act Actin, Neurospora crassa

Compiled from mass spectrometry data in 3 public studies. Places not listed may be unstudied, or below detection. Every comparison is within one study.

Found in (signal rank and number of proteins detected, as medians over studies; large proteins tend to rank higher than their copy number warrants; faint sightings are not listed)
* conidia  no. 37 of 3600 (1 study)
* mycelium  no. 60 of 3600 (1 study)
* cultured cells  no. 68 of 3200 (2 studies, 45 to 92)